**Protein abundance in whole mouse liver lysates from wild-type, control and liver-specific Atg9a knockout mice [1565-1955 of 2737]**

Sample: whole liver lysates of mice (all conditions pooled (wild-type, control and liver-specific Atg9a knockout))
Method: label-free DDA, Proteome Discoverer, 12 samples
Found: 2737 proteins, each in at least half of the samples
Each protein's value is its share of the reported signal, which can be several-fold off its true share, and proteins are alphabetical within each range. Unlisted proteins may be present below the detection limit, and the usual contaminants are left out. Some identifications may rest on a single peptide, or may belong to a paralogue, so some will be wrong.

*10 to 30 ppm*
Abhd11, sn-1-specific diacylglycerol lipase ABHD11 [Q8K4F5]
Acot3, Acyl-coenzyme A thioesterase 3 [Q9QYR7]
Acox3, Peroxisomal acyl-coenzyme A oxidase 3 [Q9EPL9]
Actg1, Actin, cytoplasmic 2 [P63260]
Actr1a, Alpha-centractin [P61164]
Adi1, Acireductone dioxygenase [Q99JT9]
Afmid, Kynurenine formamidase [Q8K4H1]
Agmo, Alkylglycerol monooxygenase [Q8BS35]
Ahcyl1, S-adenosylhomocysteine hydrolase-like protein 1 [Q80SW1]
Aldoc, Fructose-bisphosphate aldolase C [P05063]
Anxa11, Annexin A11 [P97384]
Apoa2, Apolipoprotein A-II [P09813]
Apoh, Beta-2-glycoprotein 1 [Q01339]
Arf4, ADP-ribosylation factor 4 [P61750]
Arf5, ADP-ribosylation factor 5 [P84084]
Arl8b, ADP-ribosylation factor-like protein 8B [Q9CQW2]
Atad1, Outer mitochondrial transmembrane helix translocase [Q9D5T0]
Bag6, Large proline-rich protein BAG6 [Q9Z1R2]
C8a, Complement component C8 alpha chain [Q8K182]
Ca8, Carbonic anhydrase-related protein [P28651]
Cad, Multifunctional protein CAD [B2RQC6]
Casp8, Caspase-8 [O89110]
Ccdc22, Coiled-coil domain-containing protein 22 [Q9JIG7]
Cdc42bpb, Serine/threonine-protein kinase MRCK beta [Q7TT50]
Chchd2, Coiled-coil-helix-coiled-coil-helix domain-containing protein 2 [Q9D1L0]
Chmp4b, Charged multivesicular body protein 4b [Q9D8B3]
Clic1, Chloride intracellular channel protein 1 [Q9Z1Q5]
Clptm1, Putative lipid scramblase CLPTM1 [Q8VBZ3]
Clta, Clathrin light chain A [O08585]
Cmah, Cytidine monophosphate-N-acetylneuraminic acid hydroxylase [Q61419]
Cops5, COP9 signalosome complex subunit 5 [O35864]
Coro1a, Coronin-1A [O89053]
Cpn2, Carboxypeptidase N subunit 2 [Q9DBB9]
Cpne1, Copine-1 [Q8C166]
Csk, Tyrosine-protein kinase CSK [P41241]
Ctrb1, Chymotrypsinogen B [Q9CR35]
Ctsh, Pro-cathepsin H [P49935]
Cyp4b1, Cytochrome P450 4B1 [Q64462]
Dad1, Dolichyl-diphosphooligosaccharide--protein glycosyltransferase subunit DAD1 [P61804]
Dbnl, Drebrin-like protein [Q62418]
Dcaf8, DDB1- and CUL4-associated factor 8 [Q8N7N5]
Dcps, m7GpppX diphosphatase [Q9DAR7]
Dctn1, Dynactin subunit 1 [O08788]
Ddx19a, ATP-dependent RNA helicase DDX19A [Q61655]
Dhrs7, Dehydrogenase/reductase SDR family member 7 [Q9CXR1]
Dlg1, Disks large homolog 1 [Q811D0]
Drg2, Developmentally-regulated GTP-binding protein 2 [Q9QXB9]
Dync1i2, Cytoplasmic dynein 1 intermediate chain 2 [O88487]
Eif2b5, Translation initiation factor eIF2B subunit epsilon [Q8CHW4]
Ergic1, Endoplasmic reticulum-Golgi intermediate compartment protein 1 [Q9DC16]
Erlin2, Erlin-2 [Q8BFZ9]
Fau, Ubiquitin-like FUBI-ribosomal protein eS30 fusion protein [P62862]
Fkbp1a, Peptidyl-prolyl cis-trans isomerase FKBP1A [P26883]
Gaa, Lysosomal alpha-glucosidase [P70699]
Gfer, FAD-linked sulfhydryl oxidase ALR [P56213]
Ghitm, Growth hormone-inducible transmembrane protein [Q91VC9]
Glrx, Glutaredoxin-1 [Q9QUH0]
Glrx5, Glutaredoxin-related protein 5, mitochondrial [Q80Y14]
Gtf2i, General transcription factor II-I [Q9ESZ8]
Gvin1, Interferon-induced very large GTPase 1 [Q80SU7]
Herc4, Probable E3 ubiquitin-protein ligase HERC4 [Q6PAV2]
Hnrnpc, Heterogeneous nuclear ribonucleoproteins C1/C2 [Q9Z204]
Huwe1, E3 ubiquitin-protein ligase HUWE1 [Q7TMY8]
Ighg2b, Immunoglobulin heavy constant gamma 2B [P01867]
Ilvbl, 2-hydroxyacyl-CoA lyase 2 [Q8BU33]
Ist1, IST1 homolog [Q9CX00]
Klc4, Kinesin light chain 4 [Q9DBS5]
Kpna4, Importin subunit alpha-3 [O35343]
L3hypdh, Trans-L-3-hydroxyproline dehydratase [Q9CXA2]
Lancl1, Glutathione S-transferase LANCL1 [O89112]
Ldlr, Low-density lipoprotein receptor [P35951]
Lmf1, Lipase maturation factor 1 [Q3U3R4]
Lpp, Lipoma-preferred partner homolog [Q8BFW7]
Lrpap1, Alpha-2-macroglobulin receptor-associated protein [P55302]
Lss, Lanosterol synthase [Q8BLN5]
Mapk14, Mitogen-activated protein kinase 14 [P47811]
Mbl1, Mannose-binding protein A [P39039]
Mcee, Methylmalonyl-CoA epimerase, mitochondrial [Q9D1I5]
Memo1, Protein MEMO1 [Q91VH6]
Metap2, Methionine aminopeptidase 2 [O08663]
Mgst3, Glutathione S-transferase 3, mitochondrial [Q9CPU4]
Mpi, Mannose-6-phosphate isomerase [Q924M7]
Mrpl12, Large ribosomal subunit protein bL12m [Q9DB15]
Mrpl17, Large ribosomal subunit protein bL17m [Q9D8P4]
Mrps2, Small ribosomal subunit protein uS2m [Q924T2]
Mrps23, Small ribosomal subunit protein mS23 [Q8VE22]
Mrps34, Small ribosomal subunit protein mS34 [Q9JIK9]
Mrps9, Small ribosomal subunit protein uS9m [Q9D7N3]
Mt-Cyb, Cytochrome b [P00158]
Mtch1, Mitochondrial carrier homolog 1 [Q791T5]
Mtpn, Myotrophin [P62774]
Mtx1, Metaxin-1 [P47802]
Mvk, Mevalonate kinase [Q9R008]
Mybbp1a, Myb-binding protein 1A [Q7TPV4]
Mydgf, Myeloid-derived growth factor [Q9CPT4]
Nae1, NEDD8-activating enzyme E1 regulatory subunit [Q8VBW6]
Nans, N-acetylneuraminate-9-phosphate synthase [Q99J77]
Nap1l1, Nucleosome assembly protein 1-like 1 [P28656]
Nceh1, Neutral cholesterol ester hydrolase 1 [Q8BLF1]
Nemf, Ribosome quality control complex subunit NEMF [Q8CCP0]
Ngly1, Peptide-N(4)-(N-acetyl-beta-glucosaminyl)asparagine amidase [Q9JI78]
Nhlrc2, NHL repeat-containing protein 2 [Q8BZW8]
Nif3l1, NIF3-like protein 1 [Q9EQ80]
Nt5c, 5'(3')-deoxyribonucleotidase, cytosolic type [Q9JM14]
Nucks1, Nuclear ubiquitous casein and cyclin-dependent kinase substrate 1 [Q80XU3]
Nudt5, ADP-sugar pyrophosphatase [Q9JKX6]
Oasl1, 2'-5'-oligoadenylate synthase-like protein 1 [Q8VI94]
P06330, Ig heavy chain V region AC38 205.12
Pafah1b2, Platelet-activating factor acetylhydrolase IB subunit alpha2 [Q61206]
Pak2, Serine/threonine-protein kinase PAK 2 [Q8CIN4]
Pcyt1a, Choline-phosphate cytidylyltransferase A [P49586]
Pdcd6, Programmed cell death protein 6 [P12815]
Pex14, Peroxisomal membrane protein PEX14 [Q9R0A0]
Pgp, Glycerol-3-phosphate phosphatase [Q8CHP8]
Ppm1f, Protein phosphatase 1F [Q8CGA0]
Ppm1g, Protein phosphatase 1G [Q61074]
Ppp5c, Serine/threonine-protein phosphatase 5 [Q60676]
Ppp6r1, Serine/threonine-protein phosphatase 6 regulatory subunit 1 [Q7TSI3]
Prpsap2, Phosphoribosyl pyrophosphate synthase-associated protein 2 [Q8R574]
Prxl2a, Peroxiredoxin-like 2A [Q9CYH2]
Psmb9, Proteasome subunit beta type-9 [P28076]
Psmd9, 26S proteasome non-ATPase regulatory subunit 9 [Q9CR00]
Psme4, Proteasome activator complex subunit 4 [Q5SSW2]
Purb, Transcriptional regulator protein Pur-beta [O35295]
Rab1b, Ras-related protein Rab-1B [Q9D1G1]
Rab6a, Ras-related protein Rab-6A [P35279]
Rab8a, Ras-related protein Rab-8A [P55258]
Rad23a, UV excision repair protein RAD23 homolog A [P54726]
Reep5, Receptor expression-enhancing protein 5 [Q60870]
Rpl32, Large ribosomal subunit protein eL32 [P62911]
Rsu1, Ras suppressor protein 1 [Q01730]
Safb2, Scaffold attachment factor B2 [Q80YR5]
Sbds, Ribosome maturation protein SBDS [P70122]
Scyl2, SCY1-like protein 2 [Q8CFE4]
Sec13, Protein SEC13 homolog [Q9D1M0]
Sec16b, Protein transport protein Sec16B [Q91XT4]
Sec23b, Protein transport protein Sec23B [Q9D662]
Sepsecs, O-phosphoseryl-tRNA(Sec) selenium transferase [Q6P6M7]
Snrpb, Small nuclear ribonucleoprotein-associated protein B [P27048]
Snrpd2, Small nuclear ribonucleoprotein Sm D2 [P62317]
Sphk2, Sphingosine kinase 2 [Q9JIA7]
Sri, Sorcin [Q6P069]
Srr, Serine racemase [Q9QZX7]
Stard5, StAR-related lipid transfer protein 5 [Q9EPQ7]
Sugt1, Protein SGT1 homolog [Q9CX34]
Syap1, Synapse-associated protein 1 [Q9D5V6]
Syvn1, E3 ubiquitin-protein ligase synoviolin [Q9DBY1]
Tbrg4, FAST kinase domain-containing protein 4 [Q91YM4]
Timm13, Mitochondrial import inner membrane translocase subunit Tim13 [P62075]
Timm8a1, Mitochondrial import inner membrane translocase subunit Tim8 A [Q9WVA2]
Tm7sf2, Delta(14)-sterol reductase TM7SF2 [Q71KT5]
Tmem254, Transmembrane protein 254 [P0DN89]
Tmem256, Transmembrane protein 256 [Q5F285]
Tmem33, Transmembrane protein 33 [Q9CR67]
Tpd52l2, Tumor protein D54 [Q9CYZ2]
Trim25, E3 ubiquitin/ISG15 ligase TRIM25 [Q61510]
Ttll12, Tubulin--tyrosine ligase-like protein 12 [Q3UDE2]
Uba6, Ubiquitin-like modifier-activating enzyme 6 [Q8C7R4]
Usp15, Ubiquitin carboxyl-terminal hydrolase 15 [Q8R5H1]
Usp24, Ubiquitin carboxyl-terminal hydrolase 24 [B1AY13]
Vnn1, Pantetheinase [Q9Z0K8]
Vps26b, Vacuolar protein sorting-associated protein 26B [Q8C0E2]
Vps29, Vacuolar protein sorting-associated protein 29 [Q9QZ88]
Vps35l, VPS35 endosomal protein-sorting factor-like [Q8BWQ6]
Wdr91, WD repeat-containing protein 91 [Q7TMQ7]
Xpnpep1, Xaa-Pro aminopeptidase 1 [Q6P1B1]
Zc3h15, Zinc finger CCCH domain-containing protein 15 [Q3TIV5]
Zmpste24, CAAX prenyl protease 1 homolog [Q80W54]

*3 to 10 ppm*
Abcb4, Phosphatidylcholine translocator ABCB4 [P21440]
Abcc3, ATP-binding cassette sub-family C member 3 [B2RX12]
Abcc6, ATP-binding cassette sub-family C member 6 [Q9R1S7]
Abcd1, ATP-binding cassette sub-family D member 1 [P48410]
Abcf2, ATP-binding cassette sub-family F member 2 [Q99LE6]
Abcg2, Broad substrate specificity ATP-binding cassette transporter ABCG2 [Q7TMS5]
Abraxas2, BRISC complex subunit Abraxas 2 [Q3TCJ1]
Acnat1, Acyl-coenzyme A amino acid N-acyltransferase 1 [A2AKK5]
Acot2, Acyl-coenzyme A thioesterase 2, mitochondrial [Q9QYR9]
Actl6a, Actin-like protein 6A [Q9Z2N8]
Agk, Acylglycerol kinase, mitochondrial [Q9ESW4]
Agpat2, 1-acyl-sn-glycerol-3-phosphate acyltransferase beta [Q8K3K7]
Agpat3, 1-acyl-sn-glycerol-3-phosphate acyltransferase gamma [Q9D517]
Alcam, CD166 antigen [Q61490]
Aldh1l2, Mitochondrial 10-formyltetrahydrofolate dehydrogenase [Q8K009]
Ambp, Protein AMBP [Q07456]
Ampd2, AMP deaminase 2 [Q9DBT5]
Anxa3, Annexin A3 [O35639]
Ap2s1, AP-2 complex subunit sigma [P62743]
Api5, Apoptosis inhibitor 5 [O35841]
Apip, Methylthioribulose-1-phosphate dehydratase [Q9WVQ5]
Apoc3, Apolipoprotein C-III [P33622]
Araf, Serine/threonine-protein kinase A-Raf [P04627]
Arfgef2, Brefeldin A-inhibited guanine nucleotide-exchange protein 2 [A2A5R2]
Armc6, Armadillo repeat-containing protein 6 [Q8BNU0]
Atxn10, Ataxin-10 [P28658]
Babam2, BRISC and BRCA1-A complex member 2 [Q8K3W0]
Bola1, BolA-like protein 1 [Q9D8S9]
Bpgm, Bisphosphoglycerate mutase [P15327]
Bst2, Bone marrow stromal antigen 2 [Q8R2Q8]
C8b, Complement component C8 beta chain [Q8BH35]
Cab39, Calcium-binding protein 39 [Q06138]
Carhsp1, Calcium-regulated heat stable protein 1 [Q9CR86]
Casp3, Caspase-3 [P70677]
Casp6, Caspase-6 [O08738]
Cdk5rap3, CDK5 regulatory subunit-associated protein 3 [Q99LM2]
Cdv3, Protein CDV3 [Q4VAA2]
Chd4, Chromodomain-helicase-DNA-binding protein 4 [Q6PDQ2]
Clint1, Clathrin interactor 1 [Q99KN9]
Clpb, Mitochondrial disaggregase [Q60649]
Cnn3, Calponin-3 [Q9DAW9]
Colgalt1, Procollagen galactosyltransferase 1 [Q8K297]
Cops7a, COP9 signalosome complex subunit 7a [Q9CZ04]
Coq5, 2-methoxy-6-polyprenyl-1,4-benzoquinol methylase, mitochondrial [Q9CXI0]
Crat, Carnitine O-acetyltransferase [P47934]
Crip2, Cysteine-rich protein 2 [Q9DCT8]
Ctnnd1, Catenin delta-1 [P30999]
Cyp39a1, 24-hydroxycholesterol 7-alpha-hydroxylase [Q9JKJ9]
Cyp4a12b, Cytochrome P450 4A12B [A2A974]
Ddx17, Probable ATP-dependent RNA helicase DDX17 [Q501J6]
Ddx3x, ATP-dependent RNA helicase DDX3X [Q62167]
Derl1, Derlin-1 [Q99J56]
Drg1, Developmentally-regulated GTP-binding protein 1 [P32233]
Dynll2, Dynein light chain 2, cytoplasmic [Q9D0M5]
Ehd4, EH domain-containing protein 4 [Q9EQP2]
Eif2b4, Translation initiation factor eIF2B subunit delta [Q61749]
Eif3k, Eukaryotic translation initiation factor 3 subunit K [Q9DBZ5]
Elp1, Elongator complex protein 1 [Q7TT37]
Eml2, Echinoderm microtubule-associated protein-like 2 [Q7TNG5]
Endog, Endonuclease G, mitochondrial [O08600]
Epm2aip1, EPM2A-interacting protein 1 [Q8VEH5]
Eps15l1, Epidermal growth factor receptor substrate 15-like 1 [Q60902]
Eps8l2, Epidermal growth factor receptor kinase substrate 8-like protein 2 [Q99K30]
Erg28, Ergosterol biosynthetic protein 28 homolog [Q9ERY9]
Esyt1, Extended synaptotagmin-1 [Q3U7R1]
Ewsr1, RNA-binding protein EWS [Q61545]
Faf1, FAS-associated factor 1 [P54731]
Fam210b, Protein FAM210B, mitochondrial [Q9D8B6]
Fbxo22, F-box only protein 22 [Q78JE5]
Fcgrt, IgG receptor FcRn large subunit p51 [Q61559]
Fhip2a, FHF complex subunit HOOK interacting protein 2A [Q8CDM8]
Fkbp15, FK506-binding protein 15 [Q6P9Q6]
Flii, Protein flightless-1 homolog [Q9JJ28]
Flot1, Flotillin-1 [O08917]
Fmo4, Dimethylaniline monooxygenase [N-oxide-forming] 4 [Q8VHG0]
Fuom, Fucose mutarotase [Q8R2K1]
Fxyd1, Phospholemman [Q9Z239]
Galt, Galactose-1-phosphate uridylyltransferase [Q03249]
Gba1, Lysosomal acid glucosylceramidase [P17439]
Gbp2, Guanylate-binding protein 2 [Q9Z0E6]
Ggcx, Vitamin K-dependent gamma-carboxylase [Q9QYC7]
Gm2a, Ganglioside GM2 activator [Q60648]
Gnai2, Guanine nucleotide-binding protein G(i) subunit alpha-2 [P08752]
Gnai3, Guanine nucleotide-binding protein G(i) subunit alpha-3 [Q9DC51]
Gns, N-acetylglucosamine-6-sulfatase [Q8BFR4]
Golga5, Golgin subfamily A member 5 [Q9QYE6]
Gpcpd1, Glycerophosphocholine phosphodiesterase GPCPD1 [Q8C0L9]
Gsn, Gelsolin [P13020]
Gstm5, Glutathione S-transferase Mu 5 [P48774]
Gusb, Beta-glucuronidase [P12265]
H2bc3, Histone H2B type 1-B [Q64475]
H4c1, Histone H4 [P62806]
Hbs1l, HBS1-like protein [Q69ZS7]
Hdhd5, Haloacid dehalogenase-like hydrolase domain-containing 5 [Q91WM2]
Hectd1, E3 ubiquitin-protein ligase HECTD1 [Q69ZR2]
Hexa, Beta-hexosaminidase subunit alpha [P29416]
Hook3, Protein Hook homolog 3 [Q8BUK6]
Htra2, Serine protease HTRA2, mitochondrial [Q9JIY5]
Inf2, Inverted formin-2 [Q0GNC1]
Kpna3, Importin subunit alpha-4 [O35344]
Larp1, La-related protein 1 [Q6ZQ58]
Lmf2, Lipase maturation factor 2 [Q8C3X8]
Lrba, Lipopolysaccharide-responsive and beige-like anchor protein [Q9ESE1]
Lyn, Tyrosine-protein kinase Lyn [P25911]
Macrod1, ADP-ribose glycohydrolase MACROD1 [Q922B1]
Maip1, m-AAA protease-interacting protein 1, mitochondrial [Q8BHE8]
Man2b2, Epididymis-specific alpha-mannosidase [O54782]
Man2c1, Alpha-mannosidase 2C1 [Q91W89]
Map2k3, Dual specificity mitogen-activated protein kinase kinase 3 [O09110]
Mapk9, Mitogen-activated protein kinase 9 [Q9WTU6]
Marcks, Myristoylated alanine-rich C-kinase substrate [P26645]
Mfn2, Mitofusin-2 [Q80U63]
Mospd2, Motile sperm domain-containing protein 2 [Q9CWP6]
Mpp1, 55 kDa erythrocyte membrane protein [P70290]
Mrpl1, Large ribosomal subunit protein uL1m [Q99N96]
Mrpl23, Large ribosomal subunit protein uL23m [O35972]
Mrpl37, Large ribosomal subunit protein mL37 [Q921S7]
Mrpl4, Large ribosomal subunit protein uL4m [Q9DCU6]
mt-Nd3, NADH-ubiquinone oxidoreductase chain 3 [P03899]
Mta2, Metastasis-associated protein MTA2 [Q9R190]
Mtap, S-methyl-5'-thioadenosine phosphorylase [Q9CQ65]
Mtatp6, ATP synthase F(0) complex subunit a [P00848]
Mtor, Serine/threonine-protein kinase mTOR [Q9JLN9]
Myl12b, Myosin regulatory light chain 12B [Q3THE2]
Myo1b, Unconventional myosin-Ib [P46735]
Naa10, N-alpha-acetyltransferase 10 [Q9QY36]
Naa15, N-alpha-acetyltransferase 15, NatA auxiliary subunit [Q80UM3]
Nat2, Arylamine N-acetyltransferase 2 [P50295]
Ncln, BOS complex subunit NCLN [Q8VCM8]
Ndufa2, NADH dehydrogenase [ubiquinone] 1 alpha subcomplex subunit 2 [Q9CQ75]
Ndufa7, NADH dehydrogenase [ubiquinone] 1 alpha subcomplex subunit 7 [Q9Z1P6]
Ndufb11, NADH dehydrogenase [ubiquinone] 1 beta subcomplex subunit 11, mitochondrial [O09111]
Ndufs6, NADH dehydrogenase [ubiquinone] iron-sulfur protein 6, mitochondrial [P52503]
Ndufs8, NADH dehydrogenase [ubiquinone] iron-sulfur protein 8, mitochondrial [Q8K3J1]
Nedd8, Ubiquitin-like protein NEDD8 [P29595]
Nlrx1, NLR family member X1 [Q3TL44]
Nmi, N-myc-interactor [O35309]
Nudcd1, NudC domain-containing protein 1 [Q6PIP5]
Ogt, UDP-N-acetylglucosamine--peptide N-acetylglucosaminyltransferase 110 kDa subunit [Q8CGY8]
Opa3, Optic atrophy 3 protein homolog [Q505D7]
Orm1, Alpha-1-acid glycoprotein 1 [Q60590]
Ostf1, Osteoclast-stimulating factor 1 [Q62422]
P01864, Ig gamma-2A chain C region secreted form
P03987, Ig gamma-3 chain C region
Palld, Palladin [Q9ET54]
Parp1, Poly [ADP-ribose] polymerase 1 [P11103]
Pcbd2, Pterin-4-alpha-carbinolamine dehydratase 2 [Q9CZL5]
Pdap1, 28 kDa heat- and acid-stable phosphoprotein [Q3UHX2]
Pdlim5, PDZ and LIM domain protein 5 [Q8CI51]
Pex1, Peroxisomal ATPase PEX1 [Q5BL07]
Pgrmc2, Membrane-associated progesterone receptor component 2 [Q80UU9]
Phkb, Phosphorylase b kinase regulatory subunit beta [Q7TSH2]
Phkg2, Phosphorylase b kinase gamma catalytic chain, liver/testis isoform [Q9DB30]
Plac8, Placenta-specific gene 8 protein [Q9JI48]
Plbd1, Phospholipase B-like 1 [Q8VCI0]
Pnpla8, Calcium-independent phospholipase A2-gamma [Q8K1N1]
Prkaa2, 5'-AMP-activated protein kinase catalytic subunit alpha-2 [Q8BRK8]
Prkaca, cAMP-dependent protein kinase catalytic subunit alpha [P05132]
Prpf19, Pre-mRNA-processing factor 19 [Q99KP6]
Prune1, Exopolyphosphatase PRUNE1 [Q8BIW1]
Ptprf, Receptor-type tyrosine-protein phosphatase F [A2A8L5]
Pxmp4, Peroxisomal membrane protein 4 [Q9JJW0]
Q8VE95, UPF0598 protein C8orf82 homolog
Ralb, Ras-related protein Ral-B [Q9JIW9]
Ranbp1, Ran-specific GTPase-activating protein [P34022]
Rars2, Probable arginine--tRNA ligase, mitochondrial [Q3U186]
Rbbp9, Serine hydrolase RBBP9 [O88851]
Rbks, Ribokinase [Q8R1Q9]
Rbm47, RNA-binding protein 47 [Q91WT8]
Rbp1, Retinol-binding protein 1 [Q00915]
Rpl34, Large ribosomal subunit protein eL34 [Q9D1R9]
Rps27, Small ribosomal subunit protein eS27 [Q6ZWU9]
Rps6kb2, Ribosomal protein S6 kinase beta-2 [Q9Z1M4]
RTRAF, RNA transcription, translation and transport factor protein [Q9CQE8]
Sars2, Serine--tRNA ligase, mitochondrial [Q9JJL8]
Scamp3, Secretory carrier-associated membrane protein 3 [O35609]
Scarb1, Scavenger receptor class B member 1 [Q61009]
Sdf2l1, Stromal cell-derived factor 2-like protein 1 [Q9ESP1]
Sec11a, Signal peptidase complex catalytic subunit SEC11A [Q9R0P6]
Serpina6, Corticosteroid-binding globulin [Q06770]
Setd3, Actin-histidine N-methyltransferase [Q91WC0]
Sgk2, Serine/threonine-protein kinase Sgk2 [Q9QZS5]
Sgta, Small glutamine-rich tetratricopeptide repeat-containing protein alpha [Q8BJU0]
Sirt5, NAD-dependent protein deacylase sirtuin-5, mitochondrial [Q8K2C6]
Slc22a27, Solute carrier family 22 member 27 [Q76M72]
Slc25a21, Mitochondrial 2-oxodicarboxylate carrier [Q8BZ09]
Slc27a4, Long-chain fatty acid transport protein 4 [Q91VE0]
Slco2b1, Solute carrier organic anion transporter family member 2B1 [Q8BXB6]
Smap2, Stromal membrane-associated protein 2 [Q7TN29]
Sntb1, Beta-1-syntrophin [Q99L88]
Snx4, Sorting nexin-4 [Q91YJ2]
Snx6, Sorting nexin-6 [Q6P8X1]
Spag9, C-Jun-amino-terminal kinase-interacting protein 4 [Q58A65]
Sqstm1, Sequestosome-1 [Q64337]
Ssbp1, Single-stranded DNA-binding protein, mitochondrial [Q9CYR0]
Ssr4, Translocon-associated protein subunit delta [Q62186]
Stom, Stomatin [P54116]
Sts, Steryl-sulfatase [P50427]
Syngr2, Synaptogyrin-2 [O55101]
Synj2bp, Synaptojanin-2-binding protein [Q9D6K5]
Tat, Tyrosine aminotransferase [Q8QZR1]
Tbc1d17, TBC1 domain family member 17 [Q8BYH7]
Tfam, Transcription factor A, mitochondrial [P40630]
Tgtp2, T-cell-specific guanine nucleotide triphosphate-binding protein 2 [Q3T9E4]
Tm9sf1, Transmembrane 9 superfamily member 1 [Q9DBU0]
Tmco1, Calcium load-activated calcium channel [Q921L3]
Tmed9, Transmembrane emp24 domain-containing protein 9 [Q99KF1]
Tmem214, Transmembrane protein 214 [Q8BM55]
Tmx1, Thioredoxin-related transmembrane protein 1 [Q8VBT0]
Tmx3, Protein disulfide-isomerase TMX3 [Q8BXZ1]
Tnpo3, Transportin-3 [Q6P2B1]
Tpr, Nucleoprotein TPR [F6ZDS4]
Tsfm, Elongation factor Ts, mitochondrial [Q9CZR8]
Tspo, Translocator protein [P50637]
Txndc12, Thioredoxin domain-containing protein 12 [Q9CQU0]
U2af2, Splicing factor U2AF 65 kDa subunit [P26369]
Uap1l1, UDP-N-acetylhexosamine pyrophosphorylase-like protein 1 [Q3TW96]
Uba3, NEDD8-activating enzyme E1 catalytic subunit [Q8C878]
Uqcrq, Cytochrome b-c1 complex subunit 8 [Q9CQ69]
Usp4, Ubiquitin carboxyl-terminal hydrolase 4 [P35123]
Vamp8, Vesicle-associated membrane protein 8 [O70404]
Wbp2, WW domain-binding protein 2 [P97765]
Xpnpep3, Xaa-Pro aminopeptidase 3 [B7ZMP1]